**JEQ12_013340, Tubulin beta chain, Ovis aries**

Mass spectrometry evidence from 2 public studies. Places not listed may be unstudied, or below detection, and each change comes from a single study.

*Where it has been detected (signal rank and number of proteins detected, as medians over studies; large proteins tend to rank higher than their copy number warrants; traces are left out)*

- liver — no. 410 of 4800 (1 study)

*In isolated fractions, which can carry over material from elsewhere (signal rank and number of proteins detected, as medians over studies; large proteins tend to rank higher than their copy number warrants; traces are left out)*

- amniotic epithelial cells, culture medium — no. 460 of 2400 (1 study)
- amniotic epithelial cells, microvesicle-depleted culture medium — no. 540 of 2100 (1 study)